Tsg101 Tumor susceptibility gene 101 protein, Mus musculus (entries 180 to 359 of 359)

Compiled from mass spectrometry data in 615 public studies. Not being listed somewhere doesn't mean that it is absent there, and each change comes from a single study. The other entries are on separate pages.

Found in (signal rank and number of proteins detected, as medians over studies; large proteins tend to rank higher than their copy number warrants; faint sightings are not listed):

  aorta	#2000 of 4000 (4 studies, 1300 to 2700)
  brain endothelial cells	#2200 of 4900 (4 studies, 870 to 2600)
  mixed forebrain culture	#1800 of 3300 (1 study)
  CGR8 cells	#2400 of 6000 (1 study)
  pancreatic epithelial cells	#2300 of 5400 (1 study)
  brainstem	#2200 of 5000 (2 studies, 1700 to 2700)
  forepaw	#1900 of 3500 (1 study)
  IMG microglial cells	#2800 of 7700 (2 studies)
  neuroblastoma tumor	#2900 of 8200 (2 studies, 2000 to 3700)
  full-grown oocytes	#2100 of 4200 (1 study)
  T cells	#2500 of 6100 (3 studies, 2400 to 3300)
  small intestine	#2500 of 6000 (2 studies, 2100 to 2800)
  immortalized macrophages	#2300 of 4900 (1 study)
  kidney	#2500 of 5900 (17 studies, middle half 2300 to 3000)
  epididymal white adipose tissue	#2400 of 5500 (4 studies, 2000 to 3000)
  dentate gyrus granule cell layer	#2000 of 3700 (1 study)
  frontal cortex	#2400 of 5400 (2 studies, 2200 to 2600)
  liver	#2400 of 5300 (60 studies, middle half 2000 to 2700)
  glomerulus	#2100 of 4200 (5 studies, 1300 to 2400)
  macrophages	#2400 of 5500 (2 studies, 2100 to 2700)
  rectus femoris muscle	#1700 of 2700 (1 study)
  preMegE bone marrow progenitors	#2100 of 4200 (1 study)
  glomerular endothelial cells	#2100 of 4000 (1 study)
  colon	#2300 of 4800 (7 studies, 1200 to 2700)
  intestinal epithelial cells	#2800 of 7300 (1 study)
  hypothalamus	#2600 of 6300 (6 studies, 1800 to 3600)
  tibialis anterior muscle	#1800 of 3000 (1 study)
  lymph node fibroblastic reticular cells	#1700 of 2800 (1 study)
  Hoxb8 progenitor cells	#2300 of 4800 (1 study)
  MEF cells	#2400 of 5100 (1 study)
  marginal zone B cells	#2400 of 4900 (1 study)
  splenic marginal zone B cells	#2400 of 4900 (1 study)
  hippocampal CA pyramidal cell layer	#2100 of 3800 (1 study)
  cortical astrocytes	#2800 of 6500 (1 study)
  cortical neurons (Mus musculus with West Nile virus)	#2400 of 4800 (1 study)
  hepatocytes	#2900 of 7100 (2 studies, 1700 to 4000)
  ML-1 cells	#2900 of 7000 (1 study)
  spleen T cells	#2000 of 3300 (1 study)
  quadriceps muscle	#1900 of 3100 (3 studies, 1000 to 2100)
  oocytes	#2100 of 3700 (3 studies, 1700 to 2400)
  preCFU-E bone marrow progenitors	#2300 of 4400 (1 study)
  BMA3.1A7 cells	#2600 of 5500 (1 study)
  submandibular gland	#2200 of 3900 (1 study)
  J774A.1 cells	#2700 of 5900 (1 study)
  brown adipose tissue	#2500 of 5300 (6 studies, 2000 to 3300)
  skin fibroblasts	#2600 of 5400 (1 study)
  ventral tegmental area	#2000 of 3200 (1 study)
  forearm bone	#2800 of 6400 (1 study)
  spleen B cells	#2700 of 5900 (2 studies)
  NSC-34 cells	#2800 of 6300 (1 study)
  sublingual gland	#2200 of 3900 (1 study)
  ovary	#3000 of 6900 (2 studies, 2700 to 3200)
  muscle stem cells	#2700 of 5900 (2 studies, 2200 to 3200)
  embryonic stem cells	#2600 of 5200 (21 studies, middle half 2400 to 3000)
  alveolar macrophages	#2300 of 4000 (1 study)
  immortalized bone marrow-derived macrophages	#2600 of 5100 (3 studies, 1800 to 2800)
  gastruloids	#2600 of 5000 (1 study)
  small intestine epithelium	#2400 of 4200 (2 studies, 2000 to 2700)
  mini-oocytes	#2800 of 6000 (1 study)
  pelvis	#2900 of 6100 (1 study)
  back skin	#2200 of 3600 (1 study)
  RAW264.7 cells	#2700 of 5300 (3 studies, 1700 to 2800)
  femur	#2900 of 6200 (1 study)
  gastric epithelial cells	#2500 of 4400 (1 study)
  primary hepatocytes	#2600 of 4900 (2 studies, 2100 to 3200)
  cortical thymic epithelial cells	#2000 of 2900 (1 study)
  Ba/F3 cells	#2800 of 5300 (2 studies, 2600 to 2900)
  bone marrow monocytes	#2400 of 4100 (1 study)
  pluripotent stem cells	#3200 of 7000 (1 study)
  spinal cord macrophages	#3500 of 8400 (1 study)
  hepatoma cells	#3500 of 8600 (1 study)
  primary myoblasts	#2800 of 5000 (2 studies, 2700 to 2800)
  calvaria	#2600 of 4600 (1 study)
  cortical GFP-negative cells	#2700 of 4700 (1 study)
  alveolar type 2 cells	#2400 of 3700 (1 study)
  osteoclasts	#2300 of 3400 (1 study)
  Th17 cells	#3100 of 6000 (1 study)
  adipose tissue	#3200 of 6500 (1 study)
  AML cells	#3000 of 5600 (1 study)
  peritoneal exudate cells	#2800 of 4700 (1 study)
  T-cell blasts	#2600 of 4100 (1 study)
  sperm	#2800 of 4600 (2 studies)
  bone marrow pro/pre-B cells	#2700 of 4200 (1 study)
  circle of Willis	#2600 of 4000 (1 study)
  naive CD4+ T cells	#2700 of 4200 (2 studies, 2400 to 3100)
  N9 microglia	#3400 of 6300 (1 study)
  Th2 cells	#3800 of 7200 (1 study)
  cecum	#2900 of 4200 (1 study)
  colon (Mus musculus with Citrobacter rodentium)	#3300 of 4700 (1 study)

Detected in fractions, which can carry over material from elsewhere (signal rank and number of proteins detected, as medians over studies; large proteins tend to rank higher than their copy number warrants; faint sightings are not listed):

  HCA1 hepatocellular carcinoma cells, extracellular vesicles	#44 of 560 (1 study)
  cytotoxic T cells, extracellular vesicles	#76 of 1500 (1 study)
  B16-F1R2 cells, extracellular vesicles	#100 of 1500 (1 study)
  B16-F1 cells, extracellular vesicles	#110 of 1500 (1 study)
  dermal microvascular endothelial cells, extracellular vesicles	#170 of 3300 (1 study)
  B16-F10 cells, extracellular vesicles	#120 of 1400 (2 studies, 90 to 150)
  T-cell blasts, exosomes	#190 of 3100 (1 study)
  RAW264.7 cells, exosomes	#97 of 790 (1 study)
  67NR cells, extracellular vesicles	#130 of 510 (1 study)
  C2C12 cells, extracellular vesicles	#160 of 540 (1 study)
  Melan-A cells, extracellular vesicles	#200 of 830 (1 study)
  T-cell blasts, T-cell immunological synaptosomes	#400 of 3300 (1 study)
  SCLC cells, extracellular vesicles	#360 of 2300 (1 study)
  TKE2 cells, extracellular vesicles	#280 of 1200 (1 study)
  cultured cancer cell lines, extracellular vesicles	#360 of 1400 (1 study)
  Engelbreth-Holm-Swarm sarcoma, extracellular matrix	#420 of 1600 (1 study)
  E0771 LM2 cells, plasma membrane	#660 of 3300 (1 study)
  cortical neuron neurites, neurites	#800 of 4500 (1 study)
  gastrocnemius muscle, soluble fraction	#800 of 4300 (1 study)
  brain endothelial cells, extracellular vesicles	#860 of 4900 (1 study)
  C2C12 cells, cytoplasm	#1000 of 6900 (1 study)
  cerebral cortex, synaptoneurosomes	#1300 of 8600 (1 study)
  small intestinal epithelial cells, cytosol	#1200 of 4900 (1 study)
  gonadal white adipocytes, culture medium	#1400 of 6900 (1 study)
  cortical neuron soma, soma	#1400 of 5800 (1 study)
  bone marrow, cytoplasm	#1600 of 7300 (1 study)
  retina, membranes	#1300 of 4200 (1 study)
  cerebral cortex, synaptosomes	#1600 of 6400 (2 studies, 1100 to 2100)
  brain microvessels, microvascular fragments	#2000 of 9100 (1 study)
  hippocampus, synaptosomes	#1700 of 6400 (2 studies, 1100 to 2200)
  hippocampus, cytosol	#1900 of 7800 (1 study)
  bone marrow, membranes	#2200 of 8500 (1 study)
  cerebral cortex, cytosol	#2200 of 8200 (1 study)
  striatum, synaptosomes	#2300 of 7800 (1 study)

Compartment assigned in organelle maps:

  cytoplasm	liver

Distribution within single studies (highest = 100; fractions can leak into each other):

  cultured microglia 100, microglia 60, BV-2 cells 33
  brain 100, liver 71, lung 71, stomach 66, down to small intestine 48
  fractions of 4T1 cells: small extracellular vesicles 100, motile vesicles 5, large extracellular vesicles 3, blebbisomes 2, down to 2800 g pellet 1

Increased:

  conditioned medium of lethally irradiated mouse 3T3-J2 fibroblast feeder cells | low-quality vs standard-quality feeder layer, medium at 16 h | 2.7-fold (n=3)
  splenic CD23+ B cells from mice, purified and stimulated in vitro | TLR9 ligand added vs none, in wild-type B cells stimulated with anti-IgM and anti-CD40 | 1.4-fold (n=4)
  CD8 T cells from spleen of mice | Ant2 knockout vs wild type | quantified only in Ant2 knockout (n=5)
  mouse E14Tg2a embryonic stem cells | epiblast-like stem cells (72 h) vs 2iL ground state | 1.5-fold (n=3)
  mouse E14Tg2a embryonic stem cells | 2iL to serum/LIF for 7 days vs 2iL | 1.6-fold (n=3)
  epididymal visceral white adipose tissue of mice | 8 weeks high-fat diet vs 8 weeks regular chow | 2.8-fold (n=5)
  epididymal visceral white adipose tissue of mice | 4 weeks high-fat diet then 4 weeks chow vs 8 weeks regular chow | 2.4-fold (n=5)
  mouse embryonic stem cell-derived gastruloids | 120 h vs 0 h | 1.5-fold (n=3)
  neutrophils differentiated from mouse Hoxb8 cells for 4 days vs mouse Hoxb8 cell-derived progenitors, before differentiation | day 4 neutrophils vs day 0 progenitors, control cells | 1.7-fold (n=3)
  kidney of adult mice | unilateral ureteral obstruction vs sham operation | 1.9-fold (n=5)
  cytoplasmic fraction of livers from 3-month-old C57BL/6 mice | hepatocyte-specific Atg7 knockout vs control | 1.9-fold
  cytoplasmic fraction of livers from 3-month-old C57BL/6 mice | hepatocyte Atg7 knockout with p62 S351A vs control | 1.9-fold
  mouse NIH-3T3 fibroblasts | valinomycin vs vehicle | 1.9-fold (n=3)
  primary hepatocytes isolated from liver of adult male C57BL/6NTac mice and 2D-cultured vs liver of adult male C57BL/6NTac mice | 24 h 2D culture of primary hepatocytes vs whole liver | quantified only in Cultured 24 h (n=8)

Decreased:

  sorted CD45-intermediate B220-intermediate IgM-negative pro- and pre-B cell precursors from bone marrow of mice | leukemia with heterozygous mutant IL7R vs control pro/pre-B cells | 1.6-fold (n=3)
  EpCAM+ colonic epithelial cells sorted from distal colon of C57BL/6 mice | wild-type C. rodentium-attached cells (6 dpi) vs uninfected | 2.1-fold (n=3)
  EpCAM+ colonic epithelial cells sorted from distal colon of C57BL/6 mice | CRM12 C. rodentium-attached cells (6 dpi) vs uninfected | 1.9-fold (n=3)
  mouse embryonic fibroblasts and early iPSC colonies during reprogramming with Yamanaka factors | CYLD-deficient vs wild-type, day 4 of reprogramming | 1.6-fold (n=3)
  mouse embryonic fibroblasts and early iPSC colonies during reprogramming with Yamanaka factors | day 3 vs day 0 of reprogramming, CYLD-deficient | 1.8-fold (n=3)
  immortalized mouse embryonic fibroblasts | Clpp knockout plus Lonp1 knockdown vs control | 1.6-fold (n=3)
  intestinal epithelial cells isolated from the colon of mice | wild-type Citrobacter rodentium infection vs uninfected | 1.3-fold (n=2)
  extracellular vesicles from J774 mouse macrophage cultures | Coxiella burnetii infection vs uninfected | 2.2-fold
  cytoplasmic fraction of livers from 3-month-old C57BL/6 mice | p62 T352A knock-in vs p62 wild type, both with hepatocyte Atg7 knockout | 1.6-fold
  oocyte-like cells (mini-oocytes) induced in culture from mouse embryonic stem cells vs fully grown oocytes collected from ovaries of mice | 4F mini-oocytes (day 21) vs in vivo fully grown oocytes | 1.5-fold (n=3)
  mouse NIH-3T3 fibroblasts | valinomycin with oleic acid vs valinomycin alone | quantified only in Valinomycin (n=3)

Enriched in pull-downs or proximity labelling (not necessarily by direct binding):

  immunoprecipitates from the cytoplasmic fraction of mouse B16 melanoma cells | anti-EZH2 pull-down vs IgG control | quantified only in EZH2 IP (n=3)
  streptavidin pull-downs of V5-FZD4-BioID from mouse bEnd.3 brain endothelial cells vs streptavidin pull-downs of GFP-BioID from mouse bEnd.3 brain endothelial cells | FZD4-BioID pull-down vs GFP-BioID pull-down | 3.6-fold (n=2)
  immunoprecipitates from brain hemispheres of newborn (P0) mice | anti-MYT1L pull-down vs IgG control, in wild-type mice | quantified only in WT MYT1L IP (n=3)
  immunoprecipitates from brain hemispheres of newborn (P0) mice | anti-MYT1L pull-down vs IgG control, in heterozygous Myt1l mutant mice | quantified only in HET MYT1L IP (n=3)
  streptavidin pull-downs of biotinylated proteins from cultured mouse embryonic cortical neurons | Myc-BirA*-TRIM67 deltaRING pull-down vs Myc-BirA* alone | 2.2-fold (n=2)
  biotin-phenol proximity-labeled streptavidin pull-downs from AAV-infected primary mouse cortical neurons | APEX2-CDK3 proximity labeling vs control AAV | 3.3-fold (n=3)
  anti-AP-2α pull-downs from embryonic mouse telencephalon (cortex) lysates vs anti-IgG pull-downs from embryonic mouse telencephalon (cortex) lysates | AP-2α pull-down vs control IgG | quantified only in AP-2α pull-down (n=5)
  chromatin immunoprecipitates from formaldehyde-crosslinked kidney of C57BL/6N mice | HNF1B pull-down vs IgG control | quantified only in HNF1B (n=4)
  streptavidin pull-downs from medial forebrain bundle of adult mice with APEX2 expressed in dopaminergic neurons | APEX2 labeling vs APEX2-negative control | quantified only in MFB APEX2 (n=4)
  anti-HA lysosome immunoprecipitates from mouse Neuro-2a neuroblastoma cells | TMEM192-3xHA anti-HA LysoIP vs untagged background, cells expressing human APOE4 | 8.7-fold (n=3)
  anti-FLAG pull-downs from conditionally immortalized mouse podocytes (hsMPs) expressing 3XFLAG-tagged protein | 3XFLAG-YAP pull-down vs 3XFLAG-Ruby pull-down | quantified only in YAP bait (n=5)
  streptavidin pull-downs of APEX2-biotinylated proteins from the striatum of adult mice with Anxa1-Cre-targeted dopamine axons | Anxa1-Cre APEX2 pull-down vs Cre-negative control, Lrrk2 G2019S vehicle | 6.7-fold (n=3)

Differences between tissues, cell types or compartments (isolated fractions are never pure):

  Mus musculus 4T1 cells | big EVs vs small EVs | 11-fold lower (n=3)
  extracellular vesicles from mouse 4T1 breast cancer cells | MoVes vs small EVs | 17-fold lower (n=3)
  FACS-sorted cells from mouse embryonic stem cell-derived gastruloids | RFP-positive vs reporter-negative cells | 1.6-fold higher (n=3)
  Mus musculus | kidney vs brain | 1.5-fold lower (n=2)
  Mus musculus | liver vs brain | 1.4-fold lower (n=2)
  Mus musculus | mesangial cells vs endothelial cells | 1.5-fold lower (n=5)
  mouse neural stem cells | nucleus vs whole cell input | 1.5-fold lower (n=4)
  Mus musculus | sorted mast cells vs total peritoneal exudate cells | 2.2-fold higher (n=6)
  Mus musculus | pDC vs cDC1 | 1.7-fold lower (n=4)
  Mus musculus T-cell blasts | TIS vs parental cell lysate | 56-fold higher (n=3)
  Mus musculus T-cell blasts | exosomes vs parental cell lysate | 220-fold higher (n=3)
  Mus musculus T-cell blasts | TIS vs parental cell lysate | 53-fold higher (n=3)
  Mus musculus T-cell blasts | exosomes vs parental cell lysate | 66-fold higher (n=3)
  Mus musculus | thymus vs spleen | 1.7-fold higher (n=3)

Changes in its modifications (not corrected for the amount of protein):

  T221 phosphorylation (Q61187): quiescent primary lung fibroblasts from mice, grown to confluence in culture | 450 mOsm/l medium vs 350 mOsm/l control, both at 37 °C | 1.8-fold lower (n=2)
  T221 phosphorylation (Q61187): quiescent primary lung fibroblasts from mice, grown to confluence in culture | 32 °C vs 37 °C, both in 350 mOsm/l medium | 1.7-fold lower (n=2)